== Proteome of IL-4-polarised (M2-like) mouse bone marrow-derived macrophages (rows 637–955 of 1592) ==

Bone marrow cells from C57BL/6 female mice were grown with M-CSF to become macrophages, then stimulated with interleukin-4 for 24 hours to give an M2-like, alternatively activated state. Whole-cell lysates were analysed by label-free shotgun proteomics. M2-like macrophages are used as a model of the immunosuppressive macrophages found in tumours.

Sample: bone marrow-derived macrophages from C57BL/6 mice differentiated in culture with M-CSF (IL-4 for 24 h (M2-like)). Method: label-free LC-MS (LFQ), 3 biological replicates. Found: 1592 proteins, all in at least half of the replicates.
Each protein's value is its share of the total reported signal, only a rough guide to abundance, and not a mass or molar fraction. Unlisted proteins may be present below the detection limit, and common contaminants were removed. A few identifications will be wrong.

Trifunctional enzyme subunit beta, mitochondrial (Hadhb): 0.027%; Prefoldin subunit 2 (Pfdn2): 0.027%; Heterogeneous nuclear ribonucleoprotein Q (Syncrip): 0.027%; Interferon-induced protein with tetratricopeptide repeats 2 (Ifit2): 0.027%; Eukaryotic translation initiation factor 4H (Eif4h): 0.027%; Glia maturation factor beta (Gmfb): 0.027%; Cytosolic 5'-nucleotidase 3A (Nt5c3a): 0.027%; Sorting nexin-3 (Snx3): 0.027%.
Threonine--tRNA ligase 1, cytoplasmic (Tars1): 0.027%; Protein mono-ADP-ribosyltransferase PARP14 (Parp14): 0.027%; Prenylcysteine oxidase 1 (Pcyox1): 0.027%; Apolipoprotein E (Apoe): 0.027%; Lysosomal acid glucosylceramidase (Gba1): 0.027%; Transmembrane protein 43 (Tmem43): 0.027%; Three-prime repair exonuclease 1 (Trex1): 0.027%; Prefoldin subunit 6 (Pfdn6): 0.026%.
Cytochrome b-c1 complex subunit 2, mitochondrial (Uqcrc2): 0.026%; Ornithine aminotransferase, mitochondrial (Oat): 0.026%; Fructose-bisphosphate aldolase C (Aldoc): 0.026%; Ran-specific GTPase-activating protein (Ranbp1): 0.026%; 26S proteasome non-ATPase regulatory subunit 14 (Psmd14): 0.026%; Serine/threonine-protein phosphatase PP1-alpha catalytic subunit (Ppp1ca): 0.026%; P2X purinoceptor 4 (P2rx4): 0.026%; Dihydrolipoyllysine-residue succinyltransferase component of 2-oxoglutarate dehydrogenase complex, mitochondrial (Dlst): 0.026%.
Hydroxyacyl-coenzyme A dehydrogenase, mitochondrial (Hadh): 0.026%, seen in 2 of 3; V-type proton ATPase subunit D (Atp6v1d): 0.026%; Cysteine and glycine-rich protein 1 (Csrp1): 0.026%; Large ribosomal subunit protein uL24 (Rpl26): 0.026%, seen in 2 of 3; Eukaryotic translation initiation factor 3 subunit L (Eif3l): 0.026%; Mitochondrial 2-oxoglutarate/malate carrier protein (Slc25a11): 0.026%; AP-3 complex subunit beta-1 (Ap3b1): 0.026%; Catechol O-methyltransferase (Comt): 0.026%.
CYFIP-related Rac1 interactor B (Cyrib): 0.025%; Hexokinase-1 (Hk1): 0.025%; Caspase-1 (Casp1): 0.025%; 26S proteasome non-ATPase regulatory subunit 6 (Psmd6): 0.025%; Coronin-7 (Coro7): 0.025%; Procathepsin L (Ctsl): 0.025%; Eukaryotic translation initiation factor 3 subunit G (Eif3g): 0.025%; Protein-L-isoaspartate(D-aspartate) O-methyltransferase (Pcmt1): 0.025%.
Adenylate kinase 2, mitochondrial (Ak2): 0.025%; Vesicle-associated membrane protein-associated protein B (Vapb): 0.025%; BH3-interacting domain death agonist (Bid): 0.025%; Electrogenic aspartate/glutamate antiporter SLC25A12, mitochondrial (Slc25a12): 0.025%; Acyl-protein thioesterase 2 (Lypla2): 0.025%; Endoplasmic reticulum aminopeptidase 1 (Erap1): 0.024%; Tumor necrosis factor alpha-induced protein 8-like protein 2 (Tnfaip8l2): 0.024%; ATP synthase F(0) complex subunit e, mitochondrial (Atp5me): 0.024%.
Hsc70-interacting protein (St13): 0.024%; Sodium/potassium-transporting ATPase subunit alpha-3 (Atp1a3/Atp1a2): 0.024%; Acetyl-CoA acetyltransferase, cytosolic (Acat2): 0.024%; Vesicle transport through interaction with t-SNAREs homolog 1B (Vti1b): 0.024%, seen in 2 of 3; BolA-like protein 2 (Bola2): 0.024%; Heterogeneous nuclear ribonucleoprotein L (Hnrnpl): 0.024%; Programmed cell death protein 6 (Pdcd6): 0.024%; Tropomodulin-3 (Tmod3): 0.024%.
Immunity-related GTPase family M protein 3 (Igtp): 0.024%; Diphosphomevalonate decarboxylase (Mvd): 0.024%; ATP synthase peripheral stalk subunit b, mitochondrial (Atp5pb): 0.024%, seen in 2 of 3; Septin-9 (Septin9): 0.024%; Importin-5 (Ipo5): 0.024%; Eukaryotic initiation factor 4A-II (Eif4a2): 0.024%; Dolichyl-diphosphooligosaccharide--protein glycosyltransferase subunit STT3A (Stt3a): 0.024%; Inositol-3-phosphate synthase 1 (Isyna1): 0.024%.
Regulator of nonsense transcripts 1 (Upf1): 0.024%; Thioredoxin-dependent peroxide reductase, mitochondrial (Prdx3): 0.024%; Phosphatidylinositol-binding clathrin assembly protein (Picalm): 0.024%; Serine/threonine-protein phosphatase 5 (Ppp5c): 0.024%; Dedicator of cytokinesis protein 2 (Dock2): 0.024%; Abl interactor 1 (Abi1): 0.023%; Serine/threonine-protein kinase PAK 2 (Pak2): 0.023%; GMP reductase 2 (Gmpr2): 0.023%.
Eukaryotic translation initiation factor 4 gamma 1 (Eif4g1): 0.023%; ADP-ribosylation factor 5 (Arf5): 0.023%; AP-1 complex subunit beta-1 (Ap1b1): 0.023%; Glycerol-3-phosphate dehydrogenase, mitochondrial (Gpd2): 0.023%; TAR DNA-binding protein 43 (Tardbp): 0.023%; N-acetyl-D-glucosamine kinase (Nagk): 0.023%; Very-long-chain 3-oxoacyl-CoA reductase (Hsd17b12): 0.023%; N-acetylneuraminate-9-phosphate synthase (Nans): 0.023%.
Thioredoxin domain-containing protein 5 (Txndc5): 0.023%; Osteopontin (Spp1): 0.023%, seen in 2 of 3; Small nuclear ribonucleoprotein Sm D3 (Snrpd3): 0.023%; Schlafen family member 5 (Slfn5): 0.023%; Hypoxanthine-guanine phosphoribosyltransferase (Hprt1): 0.023%; Coronin-1B (Coro1b): 0.023%; Actin nucleation-promoting factor WAS (Was): 0.022%; Translin (Tsn): 0.022%.
Far upstream element-binding protein 2 (Khsrp): 0.022%; Acid ceramidase (Asah1): 0.022%; Eukaryotic peptide chain release factor GTP-binding subunit ERF3A (Gspt1): 0.022%; 26S proteasome regulatory subunit 8 (Psmc5): 0.022%; 26S proteasome non-ATPase regulatory subunit 4 (Psmd4): 0.022%; Long-chain-fatty-acid--CoA ligase 4 (Acsl4): 0.022%; Ras-related protein Rab-5B (Rab5b): 0.022%; Lamina-associated polypeptide 2, isoforms beta/delta/epsilon/gamma (Tmpo): 0.022%.
Mitochondrial import receptor subunit TOM22 homolog (Tomm22): 0.022%; Large ribosomal subunit protein eL38 (Rpl38): 0.022%; Phenylalanine--tRNA ligase beta subunit (Farsb): 0.022%; Proteasome subunit alpha type-3 (Psma3): 0.022%; Antigen peptide transporter 1 (Tap1): 0.022%; Dihydropteridine reductase (Qdpr): 0.022%; ATP-dependent RNA helicase A (Dhx9): 0.022%; Splicing factor U2AF 65 kDa subunit (U2af2): 0.022%.
Glycylpeptide N-tetradecanoyltransferase 1 (Nmt1): 0.022%; Acetyl-CoA acetyltransferase, mitochondrial (Acat1): 0.022%; Tensin-3 (Tns3): 0.022%; Guanine deaminase (Gda): 0.022%; Coatomer subunit epsilon (Cope): 0.022%; Spermatogenesis-associated protein 19, mitochondrial (Spata19): 0.021%; Heterogeneous nuclear ribonucleoprotein U-like protein 2 (Hnrnpul2): 0.021%; Proteasome subunit beta type-8 (Psmb8): 0.021%.
Cytoskeleton-associated protein 4 (Ckap4): 0.021%; Acylamino-acid-releasing enzyme (Apeh): 0.021%; T-lymphocyte surface antigen Ly-9 (Ly9): 0.021%; Tripeptidyl-peptidase 2 (Tpp2): 0.021%; Src kinase-associated phosphoprotein 2 (Skap2): 0.021%, seen in 2 of 3; 26S proteasome regulatory subunit 7 (Psmc2): 0.021%; 26S proteasome regulatory subunit 4 (Psmc1): 0.021%; Protein transport protein Sec23B (Sec23b): 0.021%.
Elongin-C (Eloc): 0.021%; Isoleucine--tRNA ligase, cytoplasmic (Iars1): 0.021%; Asparagine--tRNA ligase, cytoplasmic (Nars1): 0.021%; Heat shock protein 75 kDa, mitochondrial (Trap1): 0.021%; FK506-binding protein 15 (Fkbp15): 0.021%; Protein PRRC1 (Prrc1): 0.021%; Aminoacyl tRNA synthase complex-interacting multifunctional protein 2 (Aimp2): 0.021%; Glutaminase kidney isoform, mitochondrial (Gls): 0.021%.
Large ribosomal subunit protein eL19 (Rpl19): 0.021%; BRO1 domain-containing protein BROX (Brox): 0.021%; Isocitrate dehydrogenase [NAD] subunit alpha, mitochondrial (Idh3a): 0.021%; Rho guanine nucleotide exchange factor 1 (Arhgef1): 0.021%; Interferon-induced very large GTPase 1 (Gvin1): 0.021%; Ubiquitin-like protein NEDD8 (Nedd8): 0.021%; AP-3 complex subunit mu-1 (Ap3m1): 0.021%; AP-1 complex subunit mu-1 (Ap1m1): 0.021%.
Proteasome activator complex subunit 3 (Psme3): 0.02%, seen in 2 of 3; Ubiquitin carboxyl-terminal hydrolase MINDY-1 (Mindy1): 0.02%; General vesicular transport factor p115 (Uso1): 0.02%; 5'(3')-deoxyribonucleotidase, cytosolic type (Nt5c): 0.02%; Lysosomal acid phosphatase (Acp2): 0.02%; Synaptobrevin homolog YKT6 (Ykt6): 0.02%; Cytochrome c1, heme protein, mitochondrial (Cyc1): 0.02%; Rho GTPase-activating protein 17 (Arhgap17): 0.02%.
SH3 domain-containing kinase-binding protein 1 (Sh3kbp1): 0.02%; Nuclear factor NF-kappa-B p100 subunit (Nfkb2): 0.02%; Sphingosine kinase 2 (Sphk2): 0.02%; Ribosome-binding protein 1 (Rrbp1): 0.02%; ADP-ribosylation factor-like protein 8A (Arl8a): 0.02%, seen in 2 of 3; Trifunctional purine biosynthetic protein adenosine-3 (Gart): 0.02%; NADH-ubiquinone oxidoreductase 75 kDa subunit, mitochondrial (Ndufs1): 0.02%; Peroxisomal acyl-coenzyme A oxidase 3 (Acox3): 0.02%.
Tyrosine-protein phosphatase non-receptor type 1 (Ptpn1): 0.02%; 1-phosphatidylinositol 4,5-bisphosphate phosphodiesterase gamma-2 (Plcg2): 0.02%; Lysine--tRNA ligase (Kars1): 0.02%; Kinesin-1 heavy chain (Kif5b): 0.02%; Platelet-activating factor acetylhydrolase IB subunit beta (Pafah1b1): 0.019%; Small ribosomal subunit protein eS10 (Rps10): 0.019%; Electrogenic aspartate/glutamate antiporter SLC25A13, mitochondrial (Slc25a13): 0.019%; Medium-chain specific acyl-CoA dehydrogenase, mitochondrial (Acadm): 0.019%.
Engulfment and cell motility protein 1 (Elmo1): 0.019%; Aspartyl aminopeptidase (Dnpep): 0.019%; Syntaxin-binding protein 2 (Stxbp2): 0.019%; Lysosome-associated membrane glycoprotein 1 (Lamp1): 0.019%; Arf-GAP with Rho-GAP domain, ANK repeat and PH domain-containing protein 1 (Arap1): 0.019%; Oxidation resistance protein 1 (Oxr1): 0.019%; WAS/WASL-interacting protein family member 1 (Wipf1): 0.019%; Aspartyl/asparaginyl beta-hydroxylase (Asph): 0.019%.
Inosine-5'-monophosphate dehydrogenase 2 (Impdh2): 0.019%; Interferon-activable protein 204 (Ifi204): 0.019%; Hsp90 co-chaperone Cdc37 (Cdc37): 0.019%; AP-2 complex subunit mu (Ap2m1): 0.019%; Radixin (Rdx): 0.019%; E3 ubiquitin-protein ligase CBL (Cbl): 0.019%; Hippocalcin-like protein 1 (Hpcal1): 0.019%; Isocitrate dehydrogenase [NADP], mitochondrial (Idh2): 0.019%.
Histidine--tRNA ligase, cytoplasmic (Hars1): 0.019%; Cytosol aminopeptidase (Lap3): 0.019%; Integrin alpha-5 (Itga5): 0.019%; Leukotriene A-4 hydrolase (Lta4h): 0.019%; Leucine-rich repeat-containing protein 47 (Lrrc47): 0.019%; Formin-like protein 1 (Fmnl1): 0.019%; Epididymis-specific alpha-mannosidase (Man2b2): 0.019%; ADP/ATP translocase 1 (Slc25a4): 0.019%.
NAD(P)H-hydrate epimerase (Naxe): 0.019%; Protein diaphanous homolog 1 (Diaph1): 0.018%; Sterol O-acyltransferase 1 (Soat1): 0.018%; Phosphatidylinositol 4-kinase type 2-alpha (Pi4k2a): 0.018%; Surfeit locus protein 4 (Surf4): 0.018%; Small ribosomal subunit protein eS21 (Rps21): 0.018%; Eukaryotic translation initiation factor 6 (Eif6): 0.018%; Ras-related protein Rab-4B (Rab4b): 0.018%.
Ubiquitin-like modifier-activating enzyme 7 (Uba7): 0.018%; Aminoacyl tRNA synthase complex-interacting multifunctional protein 1 (Aimp1): 0.018%; 14-3-3 protein theta (Ywhaq): 0.018%; Heterogeneous nuclear ribonucleoprotein A1 (Hnrnpa1): 0.018%; Ribosomal protein S6 kinase alpha-3 (Rps6ka3): 0.018%; Syntaxin-binding protein 3 (Stxbp3): 0.018%; Small ribosomal subunit protein eS17 (Rps17): 0.018%; Isochorismatase domain-containing protein 1 (Isoc1): 0.018%.
Monocyte differentiation antigen CD14 (Cd14): 0.018%; Sec1 family domain-containing protein 1 (Scfd1): 0.018%; Heme oxygenase 2 (Hmox2): 0.018%; Glycerol-3-phosphate phosphatase (Pgp): 0.018%; Serine hydroxymethyltransferase, mitochondrial (Shmt2): 0.018%; Y-box-binding protein 1 (Ybx1): 0.018%; Thioredoxin-like protein 1 (Txnl1): 0.018%; UDP-glucose 6-dehydrogenase (Ugdh): 0.018%.
Vacuolar protein sorting-associated protein 4B (Vps4b): 0.018%; Coagulation factor XIII A chain (F13a1): 0.018%; Proteasome activator complex subunit 2 (Psme2): 0.018%; ADP-ribosylation factor 6 (Arf6): 0.018%; Ras GTPase-activating-like protein IQGAP2 (Iqgap2): 0.018%; Lupus La protein homolog (Ssb): 0.018%; Dynamin-1-like protein (Dnm1l): 0.018%; Microtubule-associated protein 1S (Map1s): 0.017%.
WASH complex subunit 2 (Washc2): 0.017%; Sialoadhesin (Siglec1): 0.017%; H-2 class II histocompatibility antigen, A beta chain (H2-Ab1): 0.017%; Interferon-activable protein 205-B (Ifi205b): 0.017%; Transient receptor potential cation channel subfamily V member 2 (Trpv2): 0.017%; Target of Myb1 membrane trafficking protein (Tom1): 0.017%; Vacuolar protein sorting-associated protein 18 homolog (Vps18): 0.017%; Integrin beta-1 (Itgb1): 0.017%.
Succinate--CoA ligase [ADP/GDP-forming] subunit alpha, mitochondrial (Suclg1): 0.017%; Proliferating cell nuclear antigen (Pcna): 0.017%; Ubiquitin-like-conjugating enzyme ATG3 (Atg3): 0.017%; Alpha-soluble NSF attachment protein (Napa): 0.017%; Transmembrane 9 superfamily member 4 (Tm9sf4): 0.017%; 26S proteasome non-ATPase regulatory subunit 9 (Psmd9): 0.017%; Kinesin-like protein (Kif13b): 0.017%; Phosphoenolpyruvate carboxykinase [GTP], mitochondrial (Pck2): 0.017%.
Brefeldin A-inhibited guanine nucleotide-exchange protein 2 (Arfgef2/Arfgef1): 0.017%, seen in 2 of 3; Aspartate--tRNA ligase, cytoplasmic (Dars1): 0.017%; Serine/threonine-protein phosphatase 2A activator (Ptpa): 0.017%; Serine/arginine-rich splicing factor 1 (Srsf1): 0.017%; Macrophage colony-stimulating factor 1 receptor (Csf1r): 0.017%, seen in 2 of 3; Intermembrane lipid transfer protein VPS13C (Vps13c): 0.017%; NHL repeat-containing protein 3 (Nhlrc3): 0.017%; ATPase GET3 (Get3): 0.017%.
Filamin-B (Flnb): 0.017%; Beta-glucuronidase (Gusb): 0.016%; Calcium/calmodulin-dependent protein kinase type II subunit delta (Camk2d): 0.016%; Mesencephalic astrocyte-derived neurotrophic factor (Manf): 0.016%; Phosphatidylinositol transfer protein alpha isoform (Pitpna): 0.016%; Tyrosine-protein kinase CSK (Csk): 0.016%; Protein Methig1 (Methig1): 0.016%; Gamma-soluble NSF attachment protein (Napg): 0.016%.
Splicing factor 3B subunit 3 (Sf3b3): 0.016%; Glucosidase 2 subunit beta (Prkcsh): 0.016%; Serine/arginine repetitive matrix protein 2 (Srrm2): 0.016%; Serine/threonine-protein phosphatase 2A 55 kDa regulatory subunit B alpha isoform (Ppp2r2a): 0.016%; 26S proteasome non-ATPase regulatory subunit 12 (Psmd12): 0.016%; Toll-like receptor 13 (Tlr13): 0.016%; Histone H1.4 (H1-4): 0.016%, seen in 2 of 3; CDGSH iron-sulfur domain-containing protein 2 (Cisd2): 0.016%.
Dynamin-2 (Dnm2): 0.016%; Fumarate hydratase, mitochondrial (Fh): 0.016%; Ras-related protein Rab-18 (Rab18): 0.016%; Disabled homolog 2 (Dab2): 0.016%; Heat shock protein 105 kDa (Hsph1): 0.016%; Carbonyl reductase [NADPH] 3 (Cbr3): 0.016%; DAZ-associated protein 1 (Dazap1): 0.016%, seen in 2 of 3; C-Jun-amino-terminal kinase-interacting protein 4 (Spag9): 0.016%.
Guanine nucleotide-binding protein G(q) subunit alpha (Gnaq): 0.016%; Nucleosome assembly protein 1-like 4 (Nap1l4): 0.016%; Insulin-degrading enzyme (Ide): 0.016%; Ganglioside GM2 activator (Gm2a): 0.016%; Ras-related protein Rab-5A (Rab5a): 0.016%; Secretory carrier-associated membrane protein 3 (Scamp3): 0.016%; Phospholipase B-like 1 (Plbd1): 0.016%, seen in 2 of 3; Dynactin subunit 1 (Dctn1): 0.016%.
Constitutive coactivator of PPAR-gamma-like protein 1 (FAM120A): 0.016%; Ras-related protein Rab-31 (Rab31): 0.016%; Sorting nexin-9 (Snx9): 0.016%; Apoptosis-inducing factor 1, mitochondrial (Aifm1): 0.016%; RuvB-like 1 (Ruvbl1): 0.016%; Tubulin beta-6 chain (Tubb6): 0.015%; Protein transport protein Sec31A (Sec31a): 0.015%; NAD-dependent protein deacetylase sirtuin-2 (Sirt2): 0.015%.
Xaa-Pro aminopeptidase 1 (Xpnpep1): 0.015%; Macrophage scavenger receptor types I and II (Msr1): 0.015%, seen in 2 of 3; ATP-dependent RNA helicase DHX15 (Dhx15): 0.015%; Rabankyrin-5 (Ankfy1): 0.015%; Cytosolic acyl coenzyme A thioester hydrolase (Acot7): 0.015%; Interferon-induced transmembrane protein 3 (Ifitm3): 0.015%; Protein phosphatase 1 regulatory subunit 21 (Ppp1r21): 0.015%; Polyadenylate-binding protein 2 (Pabpn1): 0.015%.
Toll-like receptor 7 (Tlr7): 0.015%; Proteasomal ubiquitin receptor ADRM1 (Adrm1): 0.015%, seen in 2 of 3; Calcium-binding protein 39 (Cab39): 0.015%; Apolipoprotein B receptor (Apobr): 0.015%; Lanosterol synthase (Lss): 0.015%; Serine--tRNA ligase, cytoplasmic (Sars1): 0.015%; Leucine--tRNA ligase, cytoplasmic (Lars1): 0.015%; Leucyl-cystinyl aminopeptidase (Lnpep): 0.015%.
Zyxin (Zyx): 0.015%; NSFL1 cofactor p47 (Nsfl1c): 0.015%; Eukaryotic translation initiation factor 3 subunit K (Eif3k): 0.015%; Cysteine--tRNA ligase, cytoplasmic (Cars1): 0.015%; Glycine amidinotransferase, mitochondrial (Gatm): 0.015%; Tyrosine-protein kinase HCK (Hck): 0.015%; Proteasome adapter and scaffold protein ECM29 (Ecpas): 0.015%; Serine/threonine-protein kinase 24 (Stk24): 0.015%.
ADP-ribosylation factor-like protein 1 (Arl1): 0.015%; Rho GTPase-activating protein 45 (Arhgap45): 0.015%; Methionine adenosyltransferase 2 subunit beta (Mat2b): 0.015%; Eukaryotic translation initiation factor 5B (Eif5b): 0.015%; Large ribosomal subunit protein uL6 (Rpl9): 0.015%; Amine oxidase [flavin-containing] A (Maoa): 0.015%; Nesprin-1 (Syne1): 0.015%; Golgi apparatus protein 1 (Glg1): 0.015%.
Syntenin-1 (Sdcbp): 0.015%; Protein VAC14 homolog (Vac14): 0.015%; Cytochrome b-c1 complex subunit Rieske, mitochondrial (Uqcrfs1): 0.015%; Malectin (Mlec): 0.015%; Proton-activated chloride channel (Pacc1): 0.014%; Mannosyl-oligosaccharide glucosidase (Mogs): 0.014%; Persulfide dioxygenase ETHE1, mitochondrial (Ethe1): 0.014%.